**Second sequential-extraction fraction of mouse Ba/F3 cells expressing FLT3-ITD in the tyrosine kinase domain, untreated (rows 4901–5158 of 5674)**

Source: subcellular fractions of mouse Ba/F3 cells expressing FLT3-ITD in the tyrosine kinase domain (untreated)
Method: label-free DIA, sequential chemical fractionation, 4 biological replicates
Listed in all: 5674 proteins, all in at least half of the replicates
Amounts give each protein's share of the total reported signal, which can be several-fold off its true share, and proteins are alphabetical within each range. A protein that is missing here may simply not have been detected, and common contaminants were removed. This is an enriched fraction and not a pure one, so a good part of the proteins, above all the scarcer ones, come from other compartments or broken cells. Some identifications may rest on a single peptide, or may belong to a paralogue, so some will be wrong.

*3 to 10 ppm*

| gene name | protein | annotated in |
| --- | --- | --- |
| Abhd17c | Alpha/beta hydrolase domain-containing protein 17C | recycling endosome membrane and cell projection |
| Acbd6 | Acyl-CoA-binding domain-containing protein 6 | cytoplasm and nucleus |
| Acd | Adrenocortical dysplasia protein | nucleus and chromosome |
| Acsl3 | Fatty acid CoA ligase Acsl3 | mitochondrion and peroxisome |
| Adam17 | Disintegrin and metalloproteinase domain-containing protein 17 | cell membrane and secreted |
| Adam9 | Disintegrin and metalloproteinase domain-containing protein 9 | cell membrane |
| Adgre1 | Adhesion G protein-coupled receptor E1 | cell membrane |
| Ahi1 | Jouberin | cytoplasm and cytoskeleton |
| Akt1s1 | Proline-rich AKT1 substrate 1 | cytoplasm and cytosol |
| Aldh6a1 | Methylmalonate-semialdehyde/malonate-semialdehyde dehydrogenase [acylating], mitochondrial | mitochondrion |
| Ankrd28 | Serine/threonine-protein phosphatase 6 regulatory ankyrin repeat subunit A | nucleus and nucleoplasm |
| Ankrd54 | Ankyrin repeat domain-containing protein 54 | nucleus and cytoplasm |
| Appl2 | DCC-interacting protein 13-beta | early endosome membrane and nucleus |
| Arid3b | AT-rich interactive domain-containing protein 3B | nucleus |
| Armt1 | Damage-control phosphatase ARMT1 |  |
| Ate1 | Arginyl-tRNA--protein transferase 1 | nucleus and cytoplasm |
| Atg13 | Autophagy-related protein 13 | cytoplasm and cytosol |
| Atg9a | Autophagy-related protein 9A | preautophagosomal structure membrane and cytoplasmic vesicle |
| Atp2c1 | Calcium-transporting ATPase type 2C member 1 | Golgi |
| Azi2 | 5-azacytidine-induced protein 2 | cytoplasm |
| B4galt7 | Beta-1,4-galactosyltransferase 7 | Golgi |
| Bad | Bcl2-associated agonist of cell death | mitochondrion and cytoplasm |
| BC037034 |  |  |
| Bicral | BRD4-interacting chromatin-remodeling complex-associated protein-like |  |
| Blzf1 | Golgin-45 | Golgi |
| Bnip2 | BCL2/adenovirus E1B 19 kDa protein-interacting protein 2 | cytoplasm and perinuclear region |
| Bod1 | Biorientation of chromosomes in cell division protein 1 | cytoplasm and cytoskeleton |
| Brpf3 | Bromodomain and PHD finger-containing protein 3 | nucleus |
| C4b | Complement C4-B | secreted and cell surface |
| Cant1 | Soluble calcium-activated nucleotidase 1 | endoplasmic reticulum and Golgi |
| Carhsp1 | Calcium-regulated heat stable protein 1 | cytoplasm and p-body |
| Casc3 | Protein CASC3 | cytoplasm and perinuclear region |
| Casp1 | Caspase-1 | cytoplasm and cell membrane |
| Cbx6 | Chromobox protein homolog 6 | nucleus and chromosome |
| Ccdc28a |  |  |
| Cd300lf | CMRF35-like molecule 1 | cell membrane |
| Cd82 | CD82 antigen | cell membrane and cytoplasmic vesicle |
| Cdc7 | Cell division cycle 7-related protein kinase | nucleus |
| Cenpa | Histone H3-like centromeric protein A | nucleus and chromosome |
| Cep350 | Centrosome-associated protein 350 | cytoplasm and cytoskeleton |
| Chmp7 | Charged multivesicular body protein 7 | cytoplasm and nucleus |
| Chuk | Inhibitor of nuclear factor kappa-B kinase subunit alpha | cytoplasm and nucleus |
| Crot | Peroxisomal carnitine O-octanoyltransferase | peroxisome |
| Ctu2 | Cytoplasmic tRNA 2-thiolation protein 2 | cytoplasm |
| Cytip | Cytohesin-interacting protein | cytoplasm and early endosome |
| D2hgdh | D-2-hydroxyglutarate dehydrogenase, mitochondrial | mitochondrion |
| Dag1 | Dystroglycan 1 | secreted and extracellular space |
| Daglb | Diacylglycerol lipase-beta | cell membrane |
| Dapk3 | Death-associated protein kinase 3 | nucleus and pml body |
| Dcaf5 | DDB1- and CUL4-associated factor 5 |  |
| Dctpp1 | dCTP pyrophosphatase 1 | cytoplasm and cytosol |
| Ddx59 | Probable ATP-dependent RNA helicase DDX59 | cytoplasm and nucleus |
| Def8 | Differentially expressed in FDCP 8 |  |
| Dennd2d | DENN domain-containing protein 2D | cytoplasm |
| Dohh | Deoxyhypusine hydroxylase |  |
| Donson | Protein downstream neighbor of Son | nucleus |
| Dpp7 | Dipeptidyl peptidase 2 | lysosome and cytoplasmic vesicle |
| Dtx3 | Probable E3 ubiquitin-protein ligase DTX3 | cytoplasm |
| E4f1 | Transcription factor E4F1 | nucleus and nucleoplasm |
| Entpd6 | Ectonucleoside triphosphate diphosphohydrolase 6 | Golgi and secreted |
| Evc | EvC complex member EVC | cell membrane and cytoplasm |
| Fam193a | Protein FAM193A |  |
| Fam3a | Protein FAM3A | secreted |
| Fam53b | Protein FAM53B | nucleus |
| Fblim1 | Filamin-binding LIM protein 1 | cell junction and focal adhesion |
| Fbxw8 | F-box/WD repeat-containing protein 8 | cytoplasm and perinuclear region |
| Fcf1 | rRNA-processing protein FCF1 homolog | nucleus and nucleolus |
| Fhod1 | FH1/FH2 domain-containing protein 1 | cytoplasm and cytosol |
| Fntb | Protein farnesyltransferase subunit beta |  |
| Fuk |  |  |
| Gigyf1 | GRB10-interacting GYF protein 1 |  |
| Gins3 | DNA replication complex GINS protein PSF3 | nucleus and chromosome |
| Gins4 | DNA replication complex GINS protein SLD5 | nucleus and chromosome |
| Gne | Bifunctional UDP-N-acetylglucosamine 2-epimerase/N-acetylmannosamine kinase | cytoplasm and cytosol |
| Gorab | RAB6-interacting golgin | cytoplasm and Golgi |
| Gpr108 | Protein GPR108 | Golgi |
| Grm5 | Metabotropic glutamate receptor 5 | cell membrane |
| Gtf2ird1 | General transcription factor II-I repeat domain-containing protein 1 | nucleus |
| Heatr6 | HEAT repeat-containing protein 6 |  |
| Heca |  |  |
| Hhex | Hematopoietically-expressed homeobox protein Hhex | nucleus and nuclear body |
| Hmgxb3 |  |  |
| Hps3 | BLOC-2 complex member HPS3 | cytoplasm and cytosol |
| Ica1 | Islet cell autoantigen 1 | cytoplasm and cytosol |
| Id1 | DNA-binding protein inhibitor ID-1 | cytoplasm and nucleus |
| Inpp5b | Type II inositol 1,4,5-trisphosphate 5-phosphatase | cytoplasm and cytosol |
| Ip6k1 | Inositol hexakisphosphate kinase 1 | cytoplasm and nucleus |
| Iqsec1 | IQ motif and SEC7 domain-containing protein 1 | cytoplasm and nucleus |
| Iscu | Iron-sulfur cluster assembly enzyme ISCU | mitochondrion |
| Itga6 | Integrin alpha-6 | cell membrane |
| Jtb | Protein JTB | membrane and mitochondrion |
| Kbtbd2 | Kelch repeat and BTB domain-containing protein 2 |  |
| Kif18a | Kinesin-like protein KIF18A | cell projection and ruffle |
| Klf16 | Krueppel-like factor 16 | nucleus |
| Kmt2e | Inactive histone-lysine N-methyltransferase 2E | chromosome and cytoplasm |
| Lamb1 | Laminin subunit beta-1 | secreted and extracellular space |
| Larp1b |  |  |
| Lars2 | Probable leucine--tRNA ligase, mitochondrial | mitochondrion |
| Lcmt1 |  |  |
| Lmo2 | Rhombotin-2 | nucleus |
| Lonp2 | Lon protease homolog 2, peroxisomal | peroxisome |
| Lrp8 | Low-density lipoprotein receptor-related protein 8 | cell membrane and secreted |
| Lrrc8c | Volume-regulated anion channel subunit LRRC8C | cell membrane and endoplasmic reticulum |
| Mad2l2 | Mitotic spindle assembly checkpoint protein MAD2B | nucleus and cytoplasm |
| Mccc2 | Methylcrotonoyl-CoA carboxylase beta chain, mitochondrial | mitochondrion |
| Mcm8 | DNA helicase MCM8 | nucleus and chromosome |
| Mia3 | Transport and Golgi organization protein 1 homolog | endoplasmic reticulum |
| Mib2 | E3 ubiquitin-protein ligase MIB2 | cytoplasm and endosome |
| Mis18a | Protein Mis18-alpha | nucleus and chromosome |
| Mlst8 | Target of rapamycin complex subunit LST8 | lysosome and cytoplasm |
| Mlx | Max-like protein X | cytoplasm and nucleus |
| Mlycd | Malonyl-CoA decarboxylase, mitochondrial | cytoplasm and mitochondrion |
| Mocs1 | Molybdenum cofactor biosynthesis protein 1 |  |
| Mpi | Mannose-6-phosphate isomerase | cytoplasm |
| Mrpl3 | Large ribosomal subunit protein uL3m | mitochondrion |
| Mrpl53 | Large ribosomal subunit protein mL53 | mitochondrion |
| Mrps25 | Small ribosomal subunit protein mS25 | mitochondrion |
| Mt2 | Metallothionein-2 |  |
| Nagk | N-acetyl-D-glucosamine kinase |  |
| Ncln | BOS complex subunit NCLN | endoplasmic reticulum |
| Ncoa7 | Nuclear receptor coactivator 7 | nucleus |
| Ndel1 | Nuclear distribution protein nudE-like 1 | cytoplasm and cytoskeleton |
| Nedd4l | E3 ubiquitin-protein ligase NEDD4-like | cytoplasm and Golgi |
| Net1 | Neuroepithelial cell-transforming gene 1 protein | cytoplasm and nucleus |
| Nhsl2 | NHS-like protein 2 |  |
| Nipsnap2 | Protein NipSnap homolog 2 | mitochondrion and cytoplasm |
| Nlrp5 | NACHT, LRR and PYD domains-containing protein 5 | cytoplasm and cytoplasmic vesicle |
| Nmnat1 | Nicotinamide/nicotinic acid mononucleotide adenylyltransferase 1 | nucleus and cytoplasm |
| Nrbf2 | Nuclear receptor-binding factor 2 | nucleus and cytoplasm |
| Nsun6 | tRNA (cytosine(72)-C(5))-methyltransferase NSUN6 | cytoplasm |
| Nup85 | Nuclear pore complex protein Nup85 | nucleus and nuclear pore complex |
| Nwd1 | NACHT domain- and WD repeat-containing protein 1 | cytoplasm and cytosol |
| Osbpl11 | Oxysterol-binding protein-related protein 11 | late endosome membrane and Golgi |
| Osbpl7 |  |  |
| Otulin | Ubiquitin thioesterase otulin | cytoplasm |
| P3h1 | Prolyl 3-hydroxylase 1 | endoplasmic reticulum and secreted |
| Pag1 | Phosphoprotein associated with glycosphingolipid-enriched microdomains 1 | cell membrane |
| Parp4 | Protein mono-ADP-ribosyltransferase PARP4 | cytoplasm and nucleus |
| Pars2 | Probable proline--tRNA ligase, mitochondrial | mitochondrion |
| Pced1b | PC-esterase domain-containing protein 1B |  |
| Pcgf1 | Polycomb group RING finger protein 1 | nucleus |
| Pdzd8 | PDZ domain-containing protein 8 | endoplasmic reticulum |
| Pex14 | Peroxisomal membrane protein PEX14 | peroxisome |
| Phospho1 | Phosphoethanolamine/phosphocholine phosphatase | extracellular vesicle |
| Pi4k2b | Phosphatidylinositol 4-kinase type 2-beta | cytoplasm and cytosol |
| Pigk | GPI-anchor transamidase | endoplasmic reticulum |
| Pla2g12a | Group XIIA secretory phospholipase A2 | secreted and cytoplasm |
| Plekhg3 | Pleckstrin homology domain-containing family G member 3 | cytoplasm and cytoskeleton |
| Plekhm1 | Pleckstrin homology domain-containing family M member 1 | autolysosome membrane and endosome membrane |
| Pmm1 | Phosphomannomutase 1 | cytoplasm |
| Pmvk | Phosphomevalonate kinase | cytoplasm and cytosol |
| Pnpo | Pyridoxine-5'-phosphate oxidase |  |
| Poc1a | POC1 centriolar protein homolog A | cytoplasm and cytoskeleton |
| Polh | DNA polymerase eta | nucleus |
| Ppp1r11 | E3 ubiquitin-protein ligase PPP1R11 |  |
| Ppp1r9b | Neurabin-2 | cytoplasm and cytoskeleton |
| Pradc1 | Protease-associated domain-containing protein 1 | secreted |
| Prag1 | Inactive tyrosine-protein kinase PRAG1 | cytoplasm and nucleus |
| Prepl | Prolyl endopeptidase-like | cytoplasm and cytosol |
| Prr14l |  |  |
| Ptgr1 | Prostaglandin reductase 1 | cytoplasm |
| Ptpmt1 | Phosphatidylglycerophosphatase and protein-tyrosine phosphatase 1 | mitochondrion |
| Ptprcap | Protein tyrosine phosphatase receptor type C-associated protein | membrane |
| Pxmp4 | Peroxisomal membrane protein 4 | peroxisome |
| Rab27b | Ras-related protein Rab-27B | membrane and late endosome |
| Rab37 | Ras-related protein Rab-37 | cytoplasmic vesicle and cell projection |
| Rabl6 | Rab-like protein 6 | nucleus and cytoplasm |
| Rad51b | DNA repair protein RAD51 homolog 2 | nucleus |
| Rarg | Retinoic acid receptor gamma | nucleus and cytoplasm |
| Rassf2 | Ras association domain-containing protein 2 | nucleus and cytoplasm |
| Rb1cc1 | RB1-inducible coiled-coil protein 1 | nucleus and cytoplasm |
| Rbl2 | Retinoblastoma-like protein 2 | nucleus |
| Rc3h1 | Roquin-1 | cytoplasm and p-body |
| Rdh14 | Retinol dehydrogenase 14 |  |
| Reep6 | Receptor expression-enhancing protein 6 | endoplasmic reticulum and cytoplasmic vesicle |
| Relch | RAB11-binding protein RELCH | recycling endosome and Golgi |
| Rgs14 | Regulator of G-protein signaling 14 | nucleus and pml body |
| Ric1 | Guanine nucleotide exchange factor subunit RIC1 | cytoplasm and cytosol |
| Ric8a | Chaperone Ric-8A | cytoplasm and cell cortex |
| Rmi2 | RecQ-mediated genome instability protein 2 | nucleus |
| Rnf214 | RING finger protein 214 |  |
| Rnf216 | E3 ubiquitin-protein ligase RNF216 | cytoplasm and cytoplasmic vesicle |
| Rp1 | Oxygen-regulated protein 1 | cytoplasm and cytoskeleton |
| Sars2 | Serine--tRNA ligase, mitochondrial | mitochondrion |
| Scarb2 | Lysosome membrane protein 2 | lysosome |
| Serhl | Serine hydrolase-like protein | cytoplasm and perinuclear region |
| Sestd1 | SEC14 domain and spectrin repeat-containing protein 1 |  |
| Setd1b | Histone-lysine N-methyltransferase SETD1B | nucleus and chromosome |
| Shcbp1 | SHC SH2 domain-binding protein 1 | midbody and cytoplasm |
| Slc1a3 | Excitatory amino acid transporter 1 | cell membrane |
| Slc44a2 | Choline transporter-like protein 2 | cell membrane and mitochondrion |
| Slirp | SRA stem-loop-interacting RNA-binding protein, mitochondrial | mitochondrion and nucleus |
| Smg5 | Nonsense-mediated mRNA decay factor SMG5 | cytoplasm and nucleus |
| Smpd1 | Sphingomyelin phosphodiesterase | lysosome and lipid droplet |
| Snapc2 | snRNA-activating protein complex subunit 2 | nucleus |
| Spdl1 | Protein Spindly | cytoplasm and cytoskeleton |
| Spryd3 |  |  |
| St3gal1 | CMP-N-acetylneuraminate-beta-galactosamide-alpha-2,3-sialyltransferase 1 | Golgi and secreted |
| Stk11 | Serine/threonine-protein kinase STK11 | nucleus and cytoplasm |
| Stk3 | Serine/threonine-protein kinase 3 | cytoplasm and nucleus |
| Stk38l | Serine/threonine-protein kinase 38-like | cytoplasm and cytoskeleton |
| Stoml2 | Stomatin-like protein 2, mitochondrial | cell membrane and mitochondrion |
| Syngr1 | Synaptogyrin-1 | cytoplasmic vesicle and secretory vesicle |
| Synj2 | Synaptojanin-2 | cytoplasm and cell membrane |
| Sytl1 | Synaptotagmin-like protein 1 | endomembrane system and cell membrane |
| Taf1d | TATA box-binding protein-associated factor RNA polymerase I subunit D | nucleus |
| Taf4b | Transcription initiation factor TFIID subunit 4B | nucleus and cytoplasm |
| Tbc1d8b | TBC1 domain family member 8B | cytoplasm and cytosol |
| Tbxas1 | Thromboxane-A synthase | endoplasmic reticulum |
| Tcea2 | Transcription elongation factor A protein 2 | nucleus |
| Tecpr2 |  |  |
| Ten1 | CST complex subunit TEN1 | nucleus and chromosome |
| Tfeb | Transcription factor EB | nucleus and cytoplasm |
| Tgfbrap1 | Transforming growth factor-beta receptor-associated protein 1 | cytoplasm and early endosome |
| Timm9 | Mitochondrial import inner membrane translocase subunit Tim9 | mitochondrion |
| Tm7sf3 | Transmembrane 7 superfamily member 3 | cell membrane |
| Tmco1 | Calcium load-activated calcium channel | endoplasmic reticulum and Golgi |
| Tmed3 | Transmembrane emp24 domain-containing protein 3 | endoplasmic reticulum and Golgi |
| Tmem256 | Transmembrane protein 256 | membrane |
| Tnk2 | Activated CDC42 kinase 1 | cell membrane and nucleus |
| Tnrc6a | Trinucleotide repeat-containing gene 6A protein | cytoplasm and p-body |
| Traf3ip3 | TRAF3-interacting JNK-activating modulator | cell membrane and Golgi |
| Trim16 | Tripartite motif-containing protein 16 | cytoplasm |
| Trim26 | Tripartite motif-containing protein 26 | cytoplasm and nucleus |
| Trmt10a | tRNA methyltransferase 10 homolog A | nucleus and nucleolus |
| Trpv2 | Transient receptor potential cation channel subfamily V member 2 | cell membrane and cytoplasm |
| Tsc22d1 | TSC22 domain family protein 1 | cytoplasm and nucleus |
| Tspan14 | Tetraspanin-14 | cell membrane |
| Ttc39c | Tetratricopeptide repeat protein 39C |  |
| Tysnd1 | Peroxisomal leader peptide-processing protease | peroxisome |
| Uck1 | Uridine-cytidine kinase 1 |  |
| Uckl1 | Uridine-cytidine kinase-like 1 | cytoplasm and nucleus |
| Urb2 |  |  |
| Usp37 | Ubiquitin carboxyl-terminal hydrolase 37 | nucleus and chromosome |
| Usp46 | Ubiquitin carboxyl-terminal hydrolase 46 | cytoplasm |
| Utrn |  |  |
| Uxs1 | UDP-glucuronic acid decarboxylase 1 | Golgi |
| Vmac | Vimentin-type intermediate filament-associated coiled-coil protein | cytoplasm |
| Wdr13 | WD repeat-containing protein 13 | nucleus |
| Wdr53 | WD repeat-containing protein 53 |  |
| Wdr73 | Integrator complex assembly factor WDR73 | cytoplasm and cytoskeleton |
| Wdr91 | WD repeat-containing protein 91 | early endosome membrane and late endosome membrane |
| Xrcc4 | DNA repair protein XRCC4 | nucleus and chromosome |
| Xylb | Xylulose kinase |  |
| Xylt1 | Xylosyltransferase 1 | Golgi |
| Zbed4 | Zinc finger BED domain-containing protein 4 | cytoplasm and nucleus |
| Zbtb11 | Zinc finger and BTB domain-containing protein 11 | nucleus and nucleolus |
| Zbtb43 | Zinc finger and BTB domain-containing protein 43 | nucleus |
| Zcchc9 | Zinc finger CCHC domain-containing protein 9 | nucleus and nucleolus |
| Zdhhc20 | Palmitoyltransferase ZDHHC20 | Golgi and cell membrane |
| Zfp41 | Zinc finger protein 41 | nucleus |
| Zfp64 | Zinc finger protein 64 | nucleus |
| Zfp772 |  |  |
| Znf280c | Zinc finger protein 280C | nucleus |
| Znf48 | Zinc finger protein 48 | nucleus |
| Znf8 | Zinc finger protein 8 | nucleus |
| Znrf2 | E3 ubiquitin-protein ligase ZNRF2 | endosome membrane and lysosome |
| Zscan26 | Zinc finger and SCAN domain-containing protein 26 | nucleus |